Homo sapiens AKAP12 (A-kinase anchor protein 12) (entries 1 to 250 of 1254)

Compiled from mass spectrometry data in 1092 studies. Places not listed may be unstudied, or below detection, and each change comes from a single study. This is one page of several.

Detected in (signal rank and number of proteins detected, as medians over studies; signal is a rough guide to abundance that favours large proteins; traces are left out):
- naive pluripotent stem cells | no. 15 of 4300 (1 study)
- SGBS preadipocytes | no. 15 of 2600 (1 study)
- kidney tubular epithelial cells | no. 39 of 9200 (1 study)
- renal proximal tubular epithelial cells (Homo sapiens with BK polyomavirus) | no. 40 of 7500 (1 study)
- renal proximal tubular epithelial cells | no. 41 of 7500 (1 study)
- endothelial cells | no. 33 of 4300 (1 study)
- embryoid bodies | no. 45 of 7200 (1 study)
- iris | no. 28 of 2800 (1 study)
- cultured breast cell line | no. 46 of 6900 (1 study)
- premotor cortex | no. 37 of 3700 (1 study)
- Ewing sarcoma cells | no. 57 of 7300 (1 study)
- neural retina | no. 19 of 810 (1 study)
- lymph node perfusate | no. 26 of 1500 (1 study)
- synovial fibroblasts | no. 44 of 4100 (2 studies, 24 to 64)
- iPSC-derived neuronal cells | no. 63 of 7600 (1 study)
- liver sinusoidal endothelial cells | no. 62 of 6800 (1 study)
- 1BR3-hTERT cells | no. 72 of 7400 (1 study)
- HK-2 cells (Homo sapiens with Severe acute respiratory syndrome coronavirus 2) | no. 59 of 4300 (1 study)
- A549 cells (Homo sapiens with Simian adenovirus Y25 with Severe acute respiratory syndrome coronavirus 2) | no. 73 of 6400 (1 study)
- mesangial cells | no. 76 of 6800 (1 study)
- internal thoracic artery endothelial cells | no. 53 of 3000 (1 study)
- HCT116 cells | no. 72 of 5100 (34 studies, middle half 36 to 170)
- A549-hACE2 cells (Homo sapiens with Severe acute respiratory syndrome coronavirus 2) | no. 84 of 6700 (1 study)
- iPSC-derived neural cells | no. 97 of 8300 (1 study)
- iPSC-derived podocytes | no. 65 of 3400 (1 study)
- A549-hACE2 cells | no. 95 of 6700 (1 study)
- brown adipocytes | no. 66 of 3100 (1 study)
- SNU-C5 cells (Homo sapiens with Escherichia coli) | no. 120 of 9100 (1 study)
- SNU-C5 cells | no. 110 of 8000 (1 study)
- SUIT-2.028 cells | no. 55 of 1700 (1 study)
- SK-N-SH cells (Homo sapiens with Severe acute respiratory syndrome coronavirus 2) | no. 91 of 4600 (1 study)
- meibomian gland carcinoma cells | no. 84 of 3800 (1 study)
- HFFF2 cells | no. 120 of 6700 (1 study)
- iPSC-derived astrocytes (Homo sapiens with JC polyomavirus) | no. 140 of 7600 (1 study)
- RPTEC/TERT1 cells | no. 94 of 3300 (2 studies, 69 to 120)
- testis | no. 100 of 3900 (2 studies, 42 to 160)
- SU.86.86 cells | no. 150 of 7900 (1 study)
- luminal progenitor cells | no. 130 of 5800 (1 study)
- right atrial appendage | no. 120 of 3900 (1 study)
- motor cortex | no. 110 of 3000 (1 study)
- dermal microvascular endothelial cells | no. 170 of 6700 (2 studies, 28 to 310)
- colon submucosa/wall | no. 110 of 3000 (1 study)
- dental pulp | no. 62 of 870 (1 study)
- AC16 cells (Homo sapiens with Severe acute respiratory syndrome coronavirus 2) | no. 140 of 4400 (1 study)
- osteoblasts | no. 180 of 7100 (1 study)
- iPSC-derived myoblasts | no. 170 of 5700 (1 study)
- tumor | no. 170 of 6200 (1 study)
- hTERT RPE-1 cells | no. 200 of 7100 (3 studies, 68 to 1100)
- meningioma | no. 76 of 1100 (3 studies, 71 to 95)
- synovial membrane | no. 190 of 7000 (1 study)
- LM2 cells | no. 200 of 7400 (1 study)
- pancreatic neuroendocrine neoplasm | no. 200 of 7000 (1 study)
- stem cell-derived cardiomyocyte aggregates | no. 160 of 4000 (1 study)
- dermal lymphatic endothelial cells | no. 170 of 4600 (1 study)
- DKFZ-BT66 cells | no. 190 of 5700 (1 study)
- HFFF-TERT fibroblasts (Homo sapiens with Human betaherpesvirus 5) | no. 210 of 7000 (2 studies, 180 to 240)
- trophectoderm-like cells | no. 250 of 8600 (1 study)
- colon cancer cells | no. 210 of 6100 (1 study)
- SNU-423 cells | no. 220 of 6600 (1 study)
- WPMY-1 cells | no. 160 of 3100 (1 study)
- coronary artery smooth muscle cells | no. 170 of 3600 (2 studies, 160 to 170)
- hepatocyte-like cells | no. 160 of 3300 (1 study)
- dorsolateral prefrontal cortex | no. 160 of 2800 (1 study)
- aortic smooth muscle cells | no. 210 of 5300 (1 study)
- RCC4 cells | no. 230 of 6300 (1 study)
- astrocytes (Homo sapiens with Severe acute respiratory syndrome coronavirus 2) | no. 220 of 5600 (1 study)
- Tig120 fibroblasts | no. 180 of 3500 (1 study)
- iPSC-derived retinal pigment epithelium | no. 270 of 7600 (1 study)
- stem cell-derived cerebral organoids | no. 240 of 5600 (1 study)
- retina | no. 210 of 4100 (2 studies, 130 to 290)
- U251 cells | no. 240 of 5400 (3 studies, 130 to 2100)
- NALM-6 cells | no. 300 of 8100 (1 study)
- visceral adipose tissue | no. 160 of 2300 (3 studies, 150 to 230)
- A1847 cells | no. 230 of 4400 (1 study)
- intrahepatic cholangiocarcinoma cell lines | no. 180 of 2700 (1 study)
- nasal mucosa | no. 220 of 4000 (1 study)
- HUVEC-CS cells | no. 270 of 5900 (1 study)
- femoral artery | no. 210 of 3600 (1 study)
- U-87 MG cells | no. 310 of 7400 (3 studies, 80 to 800)
- HFFF2 cells (Homo sapiens with Human betaherpesvirus 5) | no. 300 of 6800 (1 study)
- proximal tubular epithelial cells | no. 290 of 6400 (1 study)
- right atrium | no. 270 of 5200 (2 studies, 210 to 330)
- skeletal muscle myotubes | no. 220 of 3400 (2 studies, 54 to 380)
- H1688 cells | no. 180 of 2200 (1 study)
- fibroblasts (Homo sapiens with Murine respirovirus) | no. 330 of 7300 (1 study)
- lung microvascular endothelial cells | no. 260 of 4600 (1 study)
- osteosarcoma cells | no. 320 of 7100 (1 study)
- astrocytes (Homo sapiens with Human immunodeficiency virus 1 with Severe acute respiratory syndrome coronavirus 2) | no. 290 of 5600 (1 study)
- mesenchymal stem cells | no. 310 of 6300 (3 studies, 71 to 360)
- Patu-T cells | no. 210 of 2800 (1 study)
- brain microvascular endothelial cells | no. 280 of 4900 (5 studies, 120 to 390)
- valve interstitial cells | no. 350 of 7600 (1 study)
- 143B cells | no. 280 of 4500 (1 study)
- urothelial cells (Homo sapiens with BK polyomavirus) | no. 360 of 7500 (1 study)
- urothelial cells | no. 360 of 7500 (1 study)
- PNT1A cells | no. 300 of 5300 (1 study)
- HPNE cells | no. 300 of 4900 (1 study)
- pluripotent stem cell-derived neurons | no. 270 of 4100 (1 study)
- glioblastoma tumor | no. 240 of 3100 (1 study)
- coronary artery | no. 130 of 880 (1 study)
- bone marrow mesenchymal stromal cells | no. 310 of 4800 (2 studies, 220 to 400)
- fibroblasts (Homo sapiens with Human betaherpesvirus 5) | no. 370 of 6900 (1 study)
- lymph | no. 71 of 250 (1 study)
- ECRF24 cells | no. 260 of 3300 (1 study)
- NB1 cells | no. 410 of 8300 (2 studies, 20 to 800)
- ovarian clear cell carcinoma cells | no. 360 of 6100 (1 study)
- glioblastoma | no. 310 of 4300 (6 studies, 200 to 1100)
- adipocytes | no. 290 of 3700 (2 studies, 150 to 420)
- C-28/I2 cells | no. 290 of 3800 (1 study)
- bone marrow mesenchymal stem cells | no. 360 of 5500 (2 studies, 120 to 610)
- embryonic stem cells | no. 420 of 7100 (6 studies, 10 to 1900)
- hCMEC/D3 cells | no. 370 of 5500 (2 studies, 110 to 630)
- GAMG cells | no. 420 of 7000 (2 studies, 48 to 800)
- tumor pericytes | no. 380 of 5600 (1 study)
- subcutaneous adipose tissue | no. 290 of 3100 (4 studies, 220 to 860)
- SK-N-BE(2) cells (Homo sapiens with Human alphaherpesvirus 3) | no. 390 of 5600 (1 study)
- astrocytes | no. 330 of 4000 (3 studies, 170 to 560)
- kidney tubulointerstitium | no. 430 of 6800 (1 study)
- induced neurons | no. 400 of 5900 (5 studies, 400 to 850)
- iPSC-derived cardiac cells | no. 440 of 6800 (1 study)
- mitral valve | no. 230 of 1900 (2 studies, 130 to 340)
- ovary | no. 320 of 3600 (2 studies, 200 to 450)
- pericytes (Homo sapiens with Severe acute respiratory syndrome coronavirus 2) | no. 440 of 6500 (1 study)
- midbrain organoids | no. 360 of 4400 (2 studies, 100 to 620)
- MDA-MB-436 cells | no. 220 of 1600 (1 study)
- MD55A3 cells | no. 490 of 7700 (1 study)
- pancreatic tumor stroma | no. 240 of 1900 (1 study)
- NCI-H1568 cells | no. 470 of 7200 (1 study)
- fibroblastic foci | no. 290 of 2700 (1 study)
- prefrontal cortex | no. 230 of 1600 (3 studies, 220 to 610)
- HLE-B3 cells | no. 390 of 4600 (1 study)
- HUVEC | no. 450 of 6000 (7 studies, 9 to 1600)
- retinal pigment epithelium | no. 490 of 7100 (1 study)
- podocytes | no. 310 of 2700 (2 studies, 180 to 430)
- epiretinal membrane | no. 200 of 1200 (1 study)
- NCI-H23 cells | no. 450 of 5400 (2 studies, 300 to 610)
- left atrium | no. 450 of 5300 (1 study)
- TEX cells | no. 520 of 6800 (1 study)
- muscle-tendon tissue | no. 340 of 3000 (1 study)
- PC-3 and PC-3M cells | no. 330 of 2600 (1 study)
- cortical organoids | no. 450 of 4900 (4 studies, 98 to 520)
- EGI-1 cells | no. 490 of 5800 (1 study)
- HAP1 cells | no. 540 of 7000 (12 studies, middle half 240 to 840)
- B-ALL cells | no. 280 of 1800 (1 study)
- urinary bladder | no. 440 of 4600 (1 study)
- RPE1 cells | no. 400 of 3800 (4 studies, 310 to 1300)
- pancreatic stroma | no. 290 of 2000 (1 study)
- spleen | no. 370 of 3200 (1 study)
- H1299 cells | no. 560 of 7300 (3 studies, 190 to 800)
- skin fibroblasts | no. 420 of 4100 (9 studies, middle half 270 to 1300)
- blood outgrowth endothelial cells | no. 610 of 8300 (1 study)
- outer foreskin | no. 160 of 600 (1 study)
- kidney organoids | no. 420 of 3800 (2 studies, 170 to 660)
- pericytes (Homo sapiens with Human immunodeficiency virus 1 with Severe acute respiratory syndrome coronavirus 2) | no. 540 of 6500 (1 study)
- OVCAR-3 cells | no. 580 of 7300 (3 studies, 330 to 1400)
- iPSC-derived astrocytes | no. 560 of 6800 (4 studies, 250 to 3900)
- ACH-3P cells | no. 350 of 2600 (1 study)
- hepatic stellate cells | no. 550 of 6400 (1 study)
- Panc-1 cells | no. 520 of 5600 (8 studies, middle half 320 to 670)
- coronary artery endothelial cells | no. 440 of 3900 (4 studies, 160 to 780)
- inner foreskin | no. 170 of 580 (1 study)
- trophoblast stem cells | no. 510 of 5200 (2 studies, 71 to 950)
- kidney cortex | no. 490 of 4600 (2 studies, 400 to 580)
- GSC456 glioblastoma stem cells | no. 600 of 7000 (1 study)
- skin-derived mast cells | no. 460 of 4100 (1 study)
- kidney tubules | no. 510 of 5000 (1 study)
- KYSE-270 cells | no. 660 of 8300 (1 study)
- iPS cells | no. 420 of 3400 (5 studies, 190 to 770)
- choroid plexus organoids | no. 580 of 6300 (1 study)
- SaOS-2 cells | no. 610 of 7000 (1 study)
- LX-2 cells | no. 640 of 7300 (2 studies, 320 to 950)
- DAOY cells | no. 580 of 5900 (2 studies, 360 to 780)
- infrarenal aorta | no. 360 of 2300 (1 study)
- hippocampus | no. 480 of 4100 (4 studies, 220 to 2000)
- sensorimotor cortex | no. 440 of 3200 (1 study)
- induced pluripotent stem cells | no. 650 of 7000 (20 studies, middle half 440 to 930)
- lentoid bodies | no. 720 of 8700 (1 study)
- HCCLM3 cells | no. 600 of 5800 (1 study)
- PEO1 cells | no. 620 of 6300 (1 study)
- hepatic progenitor cells | no. 460 of 3400 (1 study)
- A549-ACE2 cells (Homo sapiens with Severe acute respiratory syndrome-related coronavirus) | no. 600 of 5700 (1 study)
- IMR-32 cells | no. 450 of 3200 (1 study)
- A549-ACE2 cells (Homo sapiens with Severe acute respiratory syndrome coronavirus 2) | no. 610 of 5700 (3 studies, 160 to 750)
- KURAMOCHI cells | no. 580 of 5100 (1 study)
- bronchial epithelial cells (Homo sapiens with Severe acute respiratory syndrome coronavirus 2) | no. 600 of 5400 (1 study)
- middle temporal gyrus | no. 460 of 3200 (1 study)
- ERα-CALUX cells | no. 570 of 4700 (1 study)
- neuroblastoma cells | no. 430 of 2700 (2 studies, 350 to 510)
- cerebellum | no. 510 of 3700 (5 studies, 250 to 990)
- A549-ACE2 cells | no. 630 of 5700 (3 studies, 180 to 780)
- glomerulus | no. 360 of 1800 (4 studies, 290 to 1200)
- induced hepatocytes | no. 650 of 5900 (1 study)
- SKOV3-IP1 cells | no. 680 of 6300 (1 study)
- umbilical artery | no. 190 of 500 (1 study)
- pancreatic tumor | no. 620 of 5100 (4 studies, 310 to 820)
- T24 cells | no. 680 of 5700 (3 studies, 220 to 720)
- cerebral cortex | no. 660 of 5500 (5 studies, 230 to 1400)
- HFF-1 cells (Homo sapiens with Human betaherpesvirus 5) | no. 660 of 5100 (1 study)
- prostate | no. 470 of 2500 (4 studies, 420 to 4500)
- glomeruli | no. 580 of 3800 (2 studies, 230 to 930)
- telencephalic organoids | no. 720 of 5900 (1 study)
- SK-MEL-147 cells | no. 850 of 8000 (1 study)
- mammary gland | no. 290 of 950 (1 study)
- placenta barrier model | no. 800 of 7000 (1 study)
- vestibular schwannoma | no. 220 of 530 (1 study)
- iPSC-derived neurons | no. 790 of 6800 (6 studies, 200 to 1700)
- breast | no. 500 of 2600 (5 studies, 350 to 880)
- LN-229 cells | no. 430 of 2000 (2 studies, 300 to 560)
- Caki-2 cells | no. 440 of 2100 (2 studies, 260 to 620)
- aortic endothelial cells | no. 770 of 6100 (2 studies, 64 to 1500)
- A375 cells | no. 730 of 5500 (15 studies, middle half 320 to 930)
- pericytes | no. 800 of 6500 (1 study)
- A549 cells (Homo sapiens with Influenza B virus) | no. 720 of 5300 (1 study)
- neural progenitor cells | no. 750 of 5700 (5 studies, 630 to 980)
- AsPC-1 cells | no. 620 of 4000 (3 studies, 420 to 1700)
- cancer cell lines | no. 850 of 7300 (1 study)
- ChiPS4 cells | no. 620 of 3900 (1 study)
- pancreatic cancer cell lines | no. 590 of 3500 (1 study)
- OVCAR-8 cells | no. 790 of 6000 (3 studies, 28 to 830)
- liver endothelial cells | no. 940 of 8400 (1 study)
- HPAC cells | no. 680 of 4300 (2 studies, 670 to 680)
- COR-L24 cells | no. 950 of 8500 (1 study)
- colon mucosa | no. 640 of 3700 (4 studies, 400 to 1000)
- hippocampal graft (Homo sapiens with Mus musculus) | no. 920 of 7600 (1 study)
- peripheral nerve | no. 220 of 450 (1 study)
- A549 cells (Homo sapiens with Influenza A virus) | no. 880 of 7100 (4 studies, 590 to 3000)
- BJ fibroblasts | no. 530 of 2500 (1 study)
- MAST109 cells | no. 990 of 8700 (1 study)
- H9 embryonic stem cells | no. 720 of 4600 (1 study)
- neural stem cells | no. 980 of 8400 (2 studies, 710 to 1200)
- HFF-1 cells | no. 730 of 4700 (4 studies, 510 to 2600)
- MDA-MB-231-LM2 cells | no. 800 of 5600 (1 study)
- low-grade serous ovarian carcinoma cell lines | no. 800 of 5500 (1 study)
- Mast97 cells | no. 1000 of 8700 (1 study)
- Flp-In T-REx 293 cells | no. 980 of 8300 (1 study)
- A549 cells | no. 860 of 6300 (28 studies, middle half 520 to 1100)
- HFE cells | no. 450 of 1700 (1 study)
- iPSC-derived cortical neurons | no. 810 of 5500 (2 studies, 30 to 1600)
- lung endothelial cells | no. 1000 of 8500 (1 study)
- frontal cortex | no. 660 of 3500 (6 studies, 200 to 1500)
- ACHN cells | no. 650 of 3400 (1 study)
- BJ-5ta cells | no. 890 of 6400 (1 study)
- metastatic pancreatic ductal adenocarcinoma tumor | no. 940 of 7000 (1 study)
- aortic valve | no. 700 of 3800 (1 study)
- umbilical vein endothelial cells | no. 720 of 4100 (6 studies, 120 to 1700)
- cerebellar cortex | no. 440 of 1500 (1 study)
- dental pulp stem cells | no. 750 of 4400 (1 study)
- ARPE-19 cells | no. 930 of 6600 (2 studies, 200 to 1700)
- left atrial appendage | no. 540 of 2200 (1 study)
- A549 cells (Homo sapiens with Human adenovirus C serotype 5) | no. 860 of 5600 (1 study)